## fdxA (Ferredoxin 1), Pseudomonas aeruginosa

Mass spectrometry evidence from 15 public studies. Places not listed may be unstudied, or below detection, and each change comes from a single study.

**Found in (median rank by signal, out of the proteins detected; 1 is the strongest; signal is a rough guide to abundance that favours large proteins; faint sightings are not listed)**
intracellular in epithelial cells (Pseudomonas aeruginosa with Homo sapiens): no. 1100 of 4200 (1 study)
cultured cells: no. 970 of 2800 (11 studies, middle half 460 to 1300)
pellicle biofilm: no. 1000 of 1800 (1 study)
cultured cells (Pseudomonas aeruginosa with Pseudomonas phage phiKZ): no. 1600 of 3000 (2 studies, 1400 to 1700)

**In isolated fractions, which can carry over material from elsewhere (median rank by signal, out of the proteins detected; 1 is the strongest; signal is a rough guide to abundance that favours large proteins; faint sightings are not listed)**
cultured cells, soluble fraction: no. 94 of 2200 (1 study)
cultured cells, extracellular vesicles: no. 93 of 1800 (1 study)
cultured cells, membranes: no. 260 of 3600 (1 study)

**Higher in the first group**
Pseudomonas aeruginosa UCBPP-PA14 cells in MOPS minimal medium | 24 h carbon starvation (after nitrogen starvation) vs 48 h nitrogen starvation | 2x (n=4)
Pseudomonas aeruginosa UCBPP-PA14 cells in MOPS minimal medium | nutrient-replete growth vs 48 h nitrogen starvation | 2.7x (n=4)

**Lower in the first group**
Pseudomonas aeruginosa clinical isolate LESB58 grown in cation-adjusted Mueller-Hinton broth | carbenicillin (4 h) vs untreated 4 h control | 1.8x (n=4)